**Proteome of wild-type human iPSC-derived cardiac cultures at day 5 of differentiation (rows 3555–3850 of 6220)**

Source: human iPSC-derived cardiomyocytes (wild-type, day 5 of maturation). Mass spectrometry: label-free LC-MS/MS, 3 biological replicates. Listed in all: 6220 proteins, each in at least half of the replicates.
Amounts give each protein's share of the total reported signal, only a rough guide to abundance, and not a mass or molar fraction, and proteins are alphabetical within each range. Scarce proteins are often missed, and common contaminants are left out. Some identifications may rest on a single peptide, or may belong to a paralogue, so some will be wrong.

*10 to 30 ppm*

| Symbol | Protein id | Name |
| --- | --- | --- |
| A0A669KAX9 | A0A669KAX9 | Ribosomal_L2_C domain-containing protein |
| AAK1 | Q2M2I8 | AP2-associated protein kinase 1 |
| AAR2 | A0A7P0T8J7 | Protein AAR2 homolog |
| ABAT | P80404 | 4-aminobutyrate aminotransferase, mitochondrial |
| ABCC4 | O15439 | ATP-binding cassette sub-family C member 4 |
| ABHD10 | Q9NUJ1 | Palmitoyl-protein thioesterase ABHD10, mitochondrial |
| ABHD17B | Q5VST6 | Alpha/beta hydrolase domain-containing protein 17B |
| ACAD9 | Q9H845 | Complex I assembly factor ACAD9, mitochondrial |
| AKAP17A | Q02040 | A-kinase anchor protein 17A |
| AKAP8 | O43823 | A-kinase anchor protein 8 |
| AKAP9 | A0A7P0T939 | A-kinase anchor protein 9 |
| ALDH1A1 | P00352 | Aldehyde dehydrogenase 1A1 |
| AMDHD2 | Q9Y303 | N-acetylglucosamine-6-phosphate deacetylase |
| AMT | P48728 | Aminomethyltransferase, mitochondrial |
| ANAPC5 | Q9UJX4 | Anaphase-promoting complex subunit 5 |
| ANKRD28 | O15084 | Serine/threonine-protein phosphatase 6 regulatory ankyrin repeat subunit A |
| ANKRD54 | B5MCX7 | Ankyrin repeat domain-containing protein 54 |
| AP5S1 | Q9NUS5 | AP-5 complex subunit sigma-1 |
| APAF1 | C9JLV4 | Apoptotic protease-activating factor 1 |
| APBB1 | A0A075B7G8 | Amyloid-beta A4 precursor protein-binding family B member 1 |
| APLP2 | Q06481 | Amyloid beta precursor like protein 2 |
| APTX | Q7Z2E3 | Aprataxin |
| ARFRP1 | Q13795 | ADP-ribosylation factor-related protein 1 |
| ARG2 | P78540 | Arginase-2, mitochondrial |
| ARHGAP18 | Q8N392 | Rho GTPase-activating protein 18 |
| ARL14EP | Q8N8R7 | ARL14 effector protein |
| ASPSCR1 | Q9BZE9 | Tether containing UBX domain for GLUT4 |
| ATXN2 | A0A5F9ZHW5 | Ataxin-2 |
| B3GAT3 | G3V150 | Galactosylgalactosylxylosylprotein 3-beta-glucuronosyltransferase |
| B4GALT1 | P15291 | Beta-1,4-galactosyltransferase 1 |
| BCR | P11274 | Breakpoint cluster region protein |
| BCS1L | Q9Y276 | Mitochondrial chaperone BCS1 |
| BECN1 | Q14457 | Beclin-1 |
| BGN | P21810 | Biglycan |
| BIN1 | O00499 | Myc box-dependent-interacting protein 1 |
| C17orf49 | F8W038 | Chromosome 17 open reading frame 49 |
| C2CD5 | Q86YS7 | C2 domain-containing protein 5 |
| CA3 | P07451 | Carbonic anhydrase 3 |
| CACNA2D2 | C9JE82 | Voltage-dependent calcium channel subunit alpha-2/delta-2 |
| CAMKMT | Q7Z624 | Calmodulin-lysine N-methyltransferase |
| CAV1 | Q03135 | Caveolin-1 |
| CCDC115 | B8ZZ99 | Coiled-coil domain-containing protein 115 |
| CCDC73 | Q6ZRK6 | Coiled-coil domain-containing protein 73 |
| CCNA2 | P20248 | Cyclin-A2 |
| CCNT2 | O60583 | Cyclin-T2 |
| CDCA8 | Q53HL2 | Borealin |
| CDH3 | P22223 | Cadherin-3 |
| CDK12 | Q9NYV4 | Cyclin-dependent kinase 12 |
| CDK6 | Q00534 | Cyclin-dependent kinase 6 |
| CDKN1C | A0A2R8YFP9 | Cyclin-dependent kinase inhibitor 1C |
| CEP83 | F8VYN8 | Centrosomal protein of 83 kDa |
| CHCHD4 | Q8N4Q1 | Mitochondrial intermembrane space import and assembly protein 40 |
| CHTOP | Q9Y3Y2 | Chromatin target of PRMT1 protein |
| CIP2A | A0A087X211 | Protein CIP2A |
| CLIP1 | J3KP58 | CAP-Gly domain-containing linker protein 1 |
| CLK1 | B8ZZR0 | Dual-specificity protein kinase CLK1 |
| CLK3 | P49761 | Dual specificity protein kinase CLK3 |
| CLTA | P09496 | Clathrin light chain A |
| CMIP | Q8IY22 | C-Maf-inducing protein |
| COPS8 | Q99627 | COP9 signalosome complex subunit 8 |
| COQ9 | O75208 | Ubiquinone biosynthesis protein COQ9, mitochondrial |
| CST4 | P01036 | Cystatin-S |
| CUEDC1 | J3KT42 | CUE domain-containing protein 1 |
| CWF19L2 | Q2TBE0 | CWF19-like protein 2 |
| DCTPP1 | Q9H773 | dCTP pyrophosphatase 1 |
| DDX28 | Q9NUL7 | Probable ATP-dependent RNA helicase DDX28 |
| DDX55 | Q8NHQ9 | ATP-dependent RNA helicase DDX55 |
| DGUOK | Q16854 | Deoxyguanosine kinase, mitochondrial |
| DHDDS | Q5T0A6 | Ditrans,polycis-polyprenyl diphosphate synthase ((2E,6E)-farnesyldiphosphate specific) |
| DIABLO | Q9NR28 | Diablo IAP-binding mitochondrial protein |
| DIAPH3 | Q9NSV4 | Protein diaphanous homolog 3 |
| DLGAP5 | Q15398 | Disks large-associated protein 5 |
| DNAH9 | Q9NYC9 | Dynein axonemal heavy chain 9 |
| DNPH1 | O43598 | 5-hydroxymethyl-dUMP N-hydrolase |
| DTNB | O60941 | Dystrobrevin beta |
| DTWD1 | Q8N5C7 | tRNA-uridine aminocarboxypropyltransferase 1 |
| DUS1L | J3QLE4 | tRNA-dihydrouridine(16/17) synthase |
| ENTPD4 | Q9Y227 | Ectonucleoside triphosphate diphosphohydrolase 4 |
| ERCC1 | K7EP14 | DNA excision repair protein ERCC-1 |
| ERI1 | Q8IV48 | 3'-5' exoribonuclease 1 |
| EZH2 | Q15910 | Histone-lysine N-methyltransferase EZH2 |
| FABP3 | P05413 | Fatty acid-binding protein, heart |
| FAM169A | Q9Y6X4 | Soluble lamin-associated protein of 75 kDa |
| FAM184A | H0Y672 | Protein FAM184A |
| FNBP1L | Q5T0N5 | Formin-binding protein 1-like |
| FNBP4 | Q8N3X1 | Formin-binding protein 4 |
| FOCAD | S4R400 | Focadhesin |
| GAK | O14976 | Cyclin-G-associated kinase |
| GMDS | O60547 | GDP-mannose 4,6 dehydratase |
| GMPPA | Q96IJ6 | Mannose-1-phosphate guanylyltransferase regulatory subunit alpha |
| GNAS | Q5JWF2 | Guanine nucleotide-binding protein G(s) subunit alpha isoforms XLas |
| GNB1L | Q9BYB4 | Guanine nucleotide-binding protein subunit beta-like protein 1 |
| GNL3L | A0A6I8PS19 | Guanine nucleotide binding protein-like 3 (Nucleolar)-like, isoform CRA_b |
| GNPDA2 | Q8TDQ7 | Glucosamine-6-phosphate deaminase 2 |
| GPHN | Q9NQX3 | Gephyrin |
| GREB1L | Q9C091 | GREB1-like protein |
| GSKIP | G3V4I5 | GSK3B-interacting protein |
| GSTA4 | O15217 | Glutathione S-transferase A4 |
| GSTT1 | P30711 | Glutathione S-transferase theta-1 |
| GTF3C5 | Q9Y5Q8 | General transcription factor 3C polypeptide 5 |
| HEATR5B | Q9P2D3 | HEAT repeat-containing protein 5B |
| HLA-C | P10321 | HLA class I histocompatibility antigen, C alpha chain |
| HM13 | Q8TCT9 | Signal peptide peptidase |
| HOMEZ | Q8IX15 | Homeobox and leucine zipper protein Homez |
| HPS3 | H7C5G2 | Hermansky-Pudlak syndrome 3 protein |
| HS2ST1 | Q7LGA3 | Heparan sulfate 2-O-sulfotransferase 1 |
| HSDL1 | Q3SXM5 | Inactive hydroxysteroid dehydrogenase-like protein 1 |
| HSPBP1 | Q9NZL4 | Hsp70-binding protein 1 |
| HTRA2 | O43464 | Serine protease HTRA2, mitochondrial |
| HVCN1 | Q96D96 | Voltage-gated hydrogen channel 1 |
| IGF1R | C9J5X1 | Tyrosine-protein kinase receptor |
| IGFBPL1 | Q8WX77 | Insulin-like growth factor-binding protein-like 1 |
| INCENP | Q9NQS7 | Inner centromere protein |
| ING1 | A0A087WXF7 | Inhibitor of growth protein 1 |
| INTS6 | B3KQH5 | Integrator complex subunit 6 |
| IQGAP3 | F2Z2E2 | Ras GTPase-activating-like protein IQGAP3 |
| IREB2 | P48200 | Iron-responsive element-binding protein 2 |
| ISCA2 | Q86U28 | Iron-sulfur cluster assembly 2 homolog, mitochondrial |
| ITGA6 | P23229 | Integrin alpha-6 |
| KAT7 | O95251 | Histone acetyltransferase KAT7 |
| KHDRBS3 | O75525 | KH domain-containing, RNA-binding, signal transduction-associated protein 3 |
| KIF15 | Q9NS87 | Kinesin-like protein KIF15 |
| KIF21A | Q7Z4S6 | Kinesin-like protein KIF21A |
| KIF23 | A0A7I2V5Y5 | Kinesin-like protein |
| KIFC1 | Q9BW19 | Kinesin-like protein KIFC1 |
| KYAT1 | Q16773 | Kynurenine--oxoglutarate transaminase 1 |
| LAMC1 | P11047 | Laminin subunit gamma-1 |
| LEMD3 | Q9Y2U8 | Inner nuclear membrane protein Man1 |
| LGALS3 | G3V3R6 | Galectin |
| LGALSL | Q3ZCW2 | Galectin-related protein |
| LIFR | P42702 | Leukemia inhibitory factor receptor |
| LRSAM1 | A0A6Q8PFL5 | E3 ubiquitin-protein ligase LRSAM1 |
| LSR | Q86X29 | Lipolysis-stimulated lipoprotein receptor |
| MAD2L1 | Q13257 | Mitotic spindle assembly checkpoint protein MAD2A |
| MAN1A2 | O60476 | Mannosyl-oligosaccharide 1,2-alpha-mannosidase IB |
| MCM3AP | O60318 | Germinal-center associated nuclear protein |
| MED12 | Q93074 | Mediator of RNA polymerase II transcription subunit 12 |
| MED17 | A0A1W2PS27 | Mediator of RNA polymerase II transcription subunit 17 |
| MED27 | Q6P2C8 | Mediator of RNA polymerase II transcription subunit 27 |
| MEST | Q5EB52 | Mesoderm-specific transcript homolog protein |
| METTL15 | A6NJ78 | 12S rRNA N(4)-cytidine methyltransferase METTL15 |
| METTL5 | Q9NRN9 | rRNA N(6)-adenosine-methyltransferase METTL5 |
| MFAP4 | P55083 | Microfibril-associated glycoprotein 4 |
| MRPL16 | Q9NX20 | Large ribosomal subunit protein uL16m |
| MRPL22 | Q9NWU5 | Large ribosomal subunit protein uL22m |
| MRPS16 | Q9Y3D3 | Small ribosomal subunit protein bS16m |
| MRTFB | Q9ULH7 | Myocardin-related transcription factor B |
| MS4A1 | E9PKH8 | B-lymphocyte antigen CD20 |
| MTDH | Q86UE4 | Protein LYRIC |
| MTMR12 | Q9C0I1 | Myotubularin-related protein 12 |
| MVB12B | Q9H7P6 | Multivesicular body subunit 12B |
| MYL1 | P05976 | Myosin light chain 1/3, skeletal muscle isoform |
| MYL6B | P14649 | Myosin light chain 6B |
| NAA30 | Q147X3 | N-alpha-acetyltransferase 30 |
| NAA38 | I3L3Z2 | N-alpha-acetyltransferase 38, NatC auxiliary subunit |
| NAB1 | B8ZZS2 | NGFI-A binding protein 1 (EGR1 binding protein 1), isoform CRA_b |
| NABP2 | Q9BQ15 | SOSS complex subunit B1 |
| NBAS | A2RRP1 | NBAS subunit of NRZ tethering complex |
| NCAPH2 | A0A0A6YYG7 | Condensin-2 complex subunit H2 |
| NCBP2 | P52298 | Nuclear cap-binding protein subunit 2 |
| NCDN | Q9UBB6 | Neurochondrin |
| NDE1 | A0A6Q8PGV6 | Nuclear distribution protein nudE homolog 1 |
| NDUFA4 | O00483 | Cytochrome c oxidase subunit NDUFA4 |
| NDUFAF3 | Q9BU61 | NADH dehydrogenase [ubiquinone] 1 alpha subcomplex assembly factor 3 |
| NEK3 | A0A087WY58 | Serine/threonine-protein kinase Nek3 |
| NEXN | Q0ZGT2 | Nexilin |
| NMRAL1 | Q9HBL8 | NmrA-like family domain-containing protein 1 |
| NOP53 | Q9NZM5 | Ribosome biogenesis protein NOP53 |
| NQO1 | P15559 | NAD(P)H dehydrogenase [quinone] 1 |
| OSBPL1A | Q9BXW6 | Oxysterol-binding protein-related protein 1 |
| P4HA2 | O15460 | Prolyl 4-hydroxylase subunit alpha-2 |
| PACS1 | Q6VY07 | Phosphofurin acidic cluster sorting protein 1 |
| PAQR7 | Q86WK9 | Membrane progestin receptor alpha |
| PDCD2 | Q16342 | Programmed cell death protein 2 |
| PDE4DIP | Q5VU43 | Myomegalin |
| PDE6D | B8ZZK5 | Phosphodiesterase 6D, cGMP-specific, rod, delta, isoform CRA_a |
| PDIA5 | Q14554 | Protein disulfide-isomerase A5 |
| PDP1 | Q9P0J1 | [Pyruvate dehydrogenase [acetyl-transferring]]-phosphatase 1, mitochondrial |
| PDPK1 | O15530 | 3-phosphoinositide-dependent protein kinase 1 |
| PELI1 | Q96FA3 | E3 ubiquitin-protein ligase pellino homolog 1 |
| PHACTR4 | Q8IZ21 | Phosphatase and actin regulator 4 |
| PHIP | Q8WWQ0 | PH-interacting protein |
| PHLDB1 | Q86UU1 | Pleckstrin homology-like domain family B member 1 |
| PIK3CB | P42338 | Phosphatidylinositol 4,5-bisphosphate 3-kinase catalytic subunit beta isoform |
| PKP3 | Q9Y446 | Plakophilin-3 |
| PML | P29590 | Protein PML |
| PMVK | Q15126 | Phosphomevalonate kinase |
| POLE | Q07864 | DNA polymerase epsilon catalytic subunit A |
| PPCS | Q9HAB8 | Phosphopantothenate--cysteine ligase |
| PPIC | P45877 | Peptidyl-prolyl cis-trans isomerase C |
| PPIL6 | B4DEK6 | Peptidyl-prolyl cis-trans isomerase |
| PPP1R9B | Q96SB3 | Neurabin-2 |
| PQBP1 | O60828 | Polyglutamine-binding protein 1 |
| PRC1 | O43663 | Protein regulator of cytokinesis 1 |
| PRKD3 | O94806 | Serine/threonine-protein kinase D3 |
| PROM1 | O43490 | Prominin-1 |
| PRR5-ARHGAP8 | B1AHC3 | PRR5-ARHGAP8 readthrough |
| PRRC2C | Q9Y520 | Protein PRRC2C |
| PRTFDC1 | Q9NRG1 | Phosphoribosyltransferase domain-containing protein 1 |
| PSAP | C9JIZ6 | Prosaposin |
| PSMF1 | Q5QPM7 | Proteasome inhibitor PI31 subunit |
| PTGIS | Q16647 | Prostacyclin synthase |
| PTOV1 | A0A0C4DGR2 | Prostate tumor overexpressed gene 1, isoform CRA_d |
| PTPN12 | Q05209 | Tyrosine-protein phosphatase non-receptor type 12 |
| PTPRZ1 | A0A494C0U4 | Protein-tyrosine-phosphatase |
| PURA | Q00577 | Transcriptional activator protein Pur-alpha |
| RAB4A | P20338 | Ras-related protein Rab-4A |
| RAF1 | P04049 | RAF proto-oncogene serine/threonine-protein kinase |
| RANBP3 | Q9H6Z4 | Ran-binding protein 3 |
| RASSF8 | Q8NHQ8 | Ras association domain-containing protein 8 |
| RBM15B | Q8NDT2 | Putative RNA-binding protein 15B |
| RBM17 | Q96I25 | Splicing factor 45 |
| RIOX2 | Q8IUF8 | Ribosomal oxygenase 2 |
| RIPOR1 | A0A0A0MTL6 | Rho family-interacting cell polarization regulator 1 |
| RNF138 | Q8WVD3 | E3 ubiquitin-protein ligase RNF138 |
| RNF181 | H7C426 | E3 ubiquitin-protein ligase RNF181 |
| RNF213 | A0A0A0MTC1 | E3 ubiquitin-protein ligase RNF213 |
| RNF214 | Q8ND24 | RING finger protein 214 |
| ROR1 | A0A0A0MTJ5 | Inactive tyrosine-protein kinase transmembrane receptor ROR1 |
| RPAIN | Q86UA6 | RPA-interacting protein |
| RPL22L1 | C9JYQ9 | 60S ribosomal protein L22-like 1 |
| RPP40 | O75818 | Ribonuclease P protein subunit p40 |
| RPS24 | A0A2R8Y849 | 40S ribosomal protein S24 |
| RUSF1 | H3BSM7 | RUS family member 1 |
| SAAL1 | Q96ER3 | Protein SAAL1 |
| SDE2 | Q6IQ49 | Splicing regulator SDE2 |
| SDHB | P21912 | Succinate dehydrogenase [ubiquinone] iron-sulfur subunit, mitochondrial |
| SEC24B | O95487 | Protein transport protein Sec24B |
| SEMA4B | H0YN49 | Semaphorin-4B |
| SEMA4C | Q9C0C4 | Semaphorin-4C |
| SEPHS2 | Q99611 | Selenide, water dikinase 2 |
| SERPINI1 | Q99574 | Neuroserpin |
| SH3GL1 | Q99961 | Endophilin-A2 |
| SKA1 | Q96BD8 | SKA complex subunit 1 |
| SLC12A2 | P55011 | Solute carrier family 12 member 2 |
| SLC12A7 | A0A0G2JQE3 | Solute carrier family 12 member 7 |
| SLC30A7 | Q8NEW0 | Zinc transporter 7 |
| SLC9A6 | Q92581 | Sodium/hydrogen exchanger 6 |
| SLU7 | O95391 | Pre-mRNA-splicing factor SLU7 |
| SMAD4 | K7EIU8 | Mothers against decapentaplegic homolog |
| SMAD9 | O15198 | Mothers against decapentaplegic homolog 9 |
| SMARCAL1 | Q9NZC9 | SWI/SNF-related matrix-associated actin-dependent regulator of chromatin subfamily A-like protein 1 |
| SMG8 | Q8ND04 | Nonsense-mediated mRNA decay factor SMG8 |
| SMG9 | M0R0U0 | Protein SMG9 |
| SNX4 | O95219 | Sorting nexin-4 |
| SPC25 | Q9HBM1 | Kinetochore protein Spc25 |
| SRSF2 | J3KP15 | Serine/arginine-rich splicing factor 2 |
| SSR1 | C9J3L8 | Signal sequence receptor subunit alpha |
| STAM2 | O75886 | Signal transducing adapter molecule 2 |
| STRBP | Q96SI9 | Spermatid perinuclear RNA-binding protein |
| STX12 | Q86Y82 | Syntaxin-12 |
| SUGP2 | Q8IX01 | SURP and G-patch domain-containing protein 2 |
| SUPV3L1 | Q8IYB8 | ATP-dependent RNA helicase SUPV3L1, mitochondrial |
| SYDE2 | Q5VT97 | Rho GTPase-activating protein SYDE2 |
| SYNE2 | Q8WXH0 | Nesprin-2 |
| SYT1 | P21579 | Synaptotagmin-1 |
| TDP2 | O95551 | Tyrosyl-DNA phosphodiesterase 2 |
| TDRKH | F6TB26 | Tudor and KH domain-containing protein |
| TELO2 | Q9Y4R8 | Telomere length regulation protein TEL2 homolog |
| TFDP3 | Q5H9I0 | Transcription factor Dp family member 3 |
| THBS3 | P49746 | Thrombospondin-3 |
| TMEM131 | Q92545 | Transmembrane protein 131 |
| TMF1 | P82094 | TATA element modulatory factor |
| TNFAIP8 | O95379 | Tumor necrosis factor alpha-induced protein 8 |
| TOP3B | O95985 | DNA topoisomerase 3-beta-1 |
| TRIM21 | P19474 | E3 ubiquitin-protein ligase TRIM21 |
| TRIM24 | O15164 | Transcription intermediary factor 1-alpha |
| TRMT5 | Q32P41 | tRNA (guanine(37)-N(1))-methyltransferase |
| TRMT6 | Q9UJA5 | tRNA (adenine(58)-N(1))-methyltransferase non-catalytic subunit TRM6 |
| TRMT61A | Q96FX7 | tRNA (adenine(58)-N(1))-methyltransferase catalytic subunit TRMT61A |
| TTC27 | Q6P3X3 | Tetratricopeptide repeat protein 27 |
| TYRO3 | Q06418 | Tyrosine-protein kinase receptor TYRO3 |
| UBAP1 | Q9NZ09 | Ubiquitin-associated protein 1 |
| UCK2 | A0A2R8Y653 | Uridine/cytidine kinase |
| UNC119 | C9JSK0 | Protein unc-119 homolog A |
| USP4 | Q13107 | Ubiquitin carboxyl-terminal hydrolase 4 |
| UTP25 | Q68CQ4 | U3 small nucleolar RNA-associated protein 25 homolog |
| VAMP7 | P51809 | Vesicle-associated membrane protein 7 |
| VCAN | P13611 | Versican core protein |
| VMA12 | Q8N511 | Vacuolar ATPase assembly protein VMA12 |
| VPS26A | O75436 | Vacuolar protein sorting-associated protein 26A |
| WASHC4 | Q2M389 | WASH complex subunit 4 |
| WDR11 | Q9BZH6 | WD repeat-containing protein 11 |
| WDR24 | A0A3B3ISA1 | GATOR complex protein WDR24 |
| WDR41 | Q9HAD4 | WD repeat-containing protein 41 |
| WDR45B | Q5MNZ6 | WD repeat domain phosphoinositide-interacting protein 3 |
| WEE1 | P30291 | Wee1-like protein kinase |
| XIAP | P98170 | E3 ubiquitin-protein ligase XIAP |
| YIPF3 | Q9GZM5 | Protein YIPF3 |
| YPEL5 | P62699 | Protein yippee-like 5 |
| ZBTB40 | Q9NUA8 | Zinc finger and BTB domain-containing protein 40 |
| ZC3H11A | E9PQ61 | Zinc finger CCCH domain-containing protein 11A |
| ZC3H14 | A0A3B3IT62 | Zinc finger CCCH domain-containing protein 14 |
| ZFAND1 | Q8TCF1 | AN1-type zinc finger protein 1 |
| ZNF281 | Q9Y2X9 | Zinc finger protein 281 |
| ZNF664 | Q8N3J9 | Zinc finger protein 664 |